**Pantothenate kinase 1 (PANK1) in Homo sapiens**

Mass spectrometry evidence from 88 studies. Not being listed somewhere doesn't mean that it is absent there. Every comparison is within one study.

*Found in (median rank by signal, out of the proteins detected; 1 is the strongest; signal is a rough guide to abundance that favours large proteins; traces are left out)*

  cancer cell lines	rank 2600 of 7300 (1 study)
  cerebral cortex	rank 2400 of 5600 (1 study)
  hepatocytes	rank 2400 of 3500 (1 study)
  HaCaT cells (Homo sapiens with Human alphaherpesvirus 1)	rank 3300 of 6600 (1 study)
  embryonic stem cells	rank 4000 of 9300 (2 studies, 3300 to 4700)
  HEK293 cells	rank 3700 of 7900 (4 studies, 3500 to 5200)
  TEX cells	rank 3600 of 6800 (1 study)
  BT-549 cells	rank 3500 of 6100 (2 studies, 2800 to 4200)
  BT-474 cells	rank 3800 of 7300 (2 studies, 2200 to 5400)
  iPSC-derived cardiomyocyte differentiation culture	rank 3000 of 4400 (1 study)
  kidney tubulointerstitium	rank 3700 of 6800 (1 study)
  SH-SY5Y cells	rank 4400 of 9500 (2 studies, 3700 to 5200)
  liver	rank 3500 of 6000 (3 studies, 3000 to 4300)
  choroid plexus organoids	rank 3700 of 6300 (1 study)
  HEK293T cells	rank 4200 of 8100 (6 studies, 2700 to 5200)
  T47D cells	rank 3600 of 5800 (2 studies, 2600 to 4500)
  K029A cells	rank 3800 of 6600 (1 study)
  Flp-In 293 cells	rank 4100 of 7700 (1 study)
  induced neurons	rank 4200 of 8100 (2 studies, 4000 to 4400)
  neural progenitor cells	rank 4100 of 7500 (2 studies, 3700 to 4500)
  iPSC-derived neurons	rank 4300 of 8200 (2 studies, 3200 to 5400)
  trophectoderm-like cells	rank 4500 of 8600 (1 study)
  embryoid bodies	rank 4100 of 7200 (1 study)
  SEM cells	rank 4300 of 8100 (1 study)
  GP2d cells	rank 4100 of 6700 (1 study)
  patient-derived tumoroids	rank 4100 of 6600 (1 study)
  mammary xenograft tumor (Homo sapiens with Mus musculus)	rank 4700 of 8100 (1 study)
  DLD-1 cells	rank 4700 of 8100 (2 studies, 4400 to 5100)
  cerebral organoids	rank 4400 of 6900 (2 studies, 4000 to 4700)
  iPSC-derived macrophages	rank 5100 of 9100 (1 study)
  germinal vesicle oocytes	rank 4200 of 6000 (1 study)
  HaCaT cells	rank 4800 of 8100 (2 studies, 3100 to 6600)
  white matter	rank 4500 of 6900 (1 study)
  BE(2)-C cells	rank 4700 of 7400 (1 study)
  induced pluripotent stem cells	rank 4900 of 7900 (7 studies, 1000 to 5800)
  HepG2 cells	rank 5100 of 8400 (4 studies, 4700 to 5300)
  HAP1 cells	rank 5200 of 8500 (2 studies, 3800 to 6500)
  GSC456 glioblastoma stem cells	rank 4700 of 7000 (1 study)
  A549 cells	rank 5300 of 8800 (2 studies, 4400 to 6200)
  foreskin fibroblasts	rank 5400 of 9000 (1 study)
  LNCaP AI cells	rank 4700 of 6700 (1 study)
  hESC-derived organoids	rank 4900 of 7200 (1 study)
  K562 cells	rank 5000 of 7300 (2 studies, 4800 to 5300)
  A2780 cells	rank 5100 of 7300 (1 study)
  mobilized peripheral blood CD34+ cells	rank 5500 of 8300 (1 study)
  HT-29 cells	rank 5900 of 9400 (2 studies, 5500 to 6200)
  D283 Med cells	rank 6000 of 9600 (1 study)
  leukemic stem/progenitor cells	rank 5400 of 7800 (1 study)
  MEL202 R625G-DEG cells	rank 5500 of 7900 (1 study)
  MAST109 cells	rank 5900 of 8700 (1 study)
  prefrontal cortex	rank 5900 of 8500 (1 study)
  lymphoma cell lines	rank 6200 of 9100 (1 study)
  Merkel cell carcinoma xenograft tumor (Homo sapiens with Mus musculus)	rank 6800 of 11000 (1 study)

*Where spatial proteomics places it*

  cytosol	NCI-H2009 cells, HEK293 cells, SGBS preadipocytes
  cytosol, including cytoskeleton	NCI-H322 cells

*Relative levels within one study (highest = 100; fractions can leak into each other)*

  CAL-51 cells 100, HCC1419 cells 49, MCF7 cells 49, MDA-MB-157 cells 45, down to HCC38 cells 33
  embryonic stem cells 100, embryoid bodies 76, foreskin fibroblasts 57

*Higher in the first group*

  proliferative early-passage human IMR90 lung fibroblasts; serum starvation (0.01% FBS, 1 day) vs complete medium: 1.6x (n=3)
  human induced pluripotent stem cells 201B7 vs human dermal fibroblasts HDF1388 in culture; iPSC 201B7 vs parental dermal fibroblasts: quantified only in iPSC (n=3)
  human KOLF2.1J iPSCs differentiated into neurons in culture; day 21 of neuronal differentiation vs undifferentiated iPSCs: 1.5x (n=5)
  human MCF7 breast cancer cells; long-term estrogen-deprived (LTED) vs parental, both serum-starved and unstimulated: 1.5x (n=3)
  human SW620 colorectal adenocarcinoma cells vs human SW480 colorectal adenocarcinoma cells; SW620 vs SW480 cells: 1.5x (n=3)

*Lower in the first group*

  embryoid bodies differentiated from human HS980 embryonic stem cells vs human HS980 embryonic stem cells; embryoid body differentiation vs undifferentiated stem cells: 1.3x (n=3)
  human HEK293T cells; MG132 vs DMSO in complete medium: 2.1x (n=4)
  human HL-60 acute myeloid leukemia cells; venetoclax-azacitidine resistant subline vs parental: 1.7x (n=4)
  H9 human embryonic stem cells differentiating into induced neurons by NGN2 induction; day 2 vs day 0 of neuronal differentiation: 1.6x (n=2)
  human iPSC-derived cells carrying doxycycline-inducible NGN2, cultured feeder-free; day 7 of neuronal induction vs undifferentiated iPSCs: 2x (n=3)
  human induced pluripotent stem cells differentiated into keratinocytes in culture; passage 0 vs day 17 of differentiation: 1.5x (n=5)
  human Ff-I01 iPSCs differentiated into hepatocyte-like cells in 2D culture; day 4 of differentiation vs day 0 iPSCs: 3.6x (n=2)
  human Ff-I01 iPSCs differentiated into hepatocyte-like cells in 2D culture; day 7 of differentiation vs day 0 iPSCs: 3.7x (n=3)
  human Ff-I01 iPSCs differentiated into hepatocyte-like cells in 2D culture; day 9 of differentiation vs day 0 iPSCs: 3x (n=3)
  human Ff-I01 iPSCs differentiated into hepatocyte-like cells in 2D culture; day 11 of differentiation vs day 0 iPSCs: 2.1x (n=3); this study has 3 more such comparisons
  liver tissue from patients with hepatocellular carcinoma; hepatocellular carcinoma tumor vs adjacent non-tumor tissue: 1.6x (n=124)
  human LNCaP cells; compound T (48 h) vs DMSO: 1.7x (n=3)
  human MIA PaCa-2 pancreatic cancer cells; JPH203 vs untreated: 1.7x (n=3)
  human NCI-H1944 lung adenocarcinoma cells; IFN-γ (48 h) vs no IFN-γ, both with negative control siRNA: 1.4x (n=3)
  human PaTu-8902 pancreatic cancer cells; 500 nM brequinar (7 days) vs DMSO: 1.3x (n=3)
  in vitro differentiated human SGBS adipocytes; 10 µM TBBPA vs DMSO (4 days): 2.5x (n=4)
  in vitro differentiated human SGBS adipocytes; 10 µM TCBPA vs DMSO (4 days): 2.6x (n=4)
  in vitro differentiated human SGBS adipocytes; 10 µM TBBPA vs DMSO (8 days): 7x (n=4)
  in vitro differentiated human SGBS adipocytes; 10 µM TCBPA vs DMSO (8 days): 3.9x (n=4)

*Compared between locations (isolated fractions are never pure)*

  Homo sapiens; foreskin fibroblasts vs HS980 embryonic stem cells: 1.8x lower (n=3)
  Homo sapiens; HT-29 cells vs iPSCs: 3.1x lower (n=3)
  Homo sapiens; RKO cells vs iPSCs: 8.2x lower (n=3)

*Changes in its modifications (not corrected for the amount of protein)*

  S215 phosphorylation (Q8TE04): human BL-2 Burkitt lymphoma cells; 30 min anti-IgM stimulation vs unstimulated, both with DMSO solvent: 1.6x lower (n=2)
  S215 phosphorylation (Q8TE04): human cardiac myocytes (HCM) in culture; 10% serum (10 min) vs untreated: 5.9x lower (n=4)
  S215 phosphorylation (Q8TE04): human HaCaT cells; 10% serum (10 min) vs untreated: 2.2x lower (n=4)
  S215 phosphorylation (Q8TE04): human MIA PaCa-2 cells; 10% serum (10 min) vs untreated: 1.8x lower (n=4)
  S215 phosphorylation (Q8TE04): human pluripotent stem cells differentiating into cerebral organoids; 8 days vs 0 min of differentiation: 1.6x lower (n=4)
  S215 phosphorylation (Q8TE04): human U251 glioblastoma cells; 10 µM ALGERNON (72 h) vs untreated: 1.8x higher (n=4)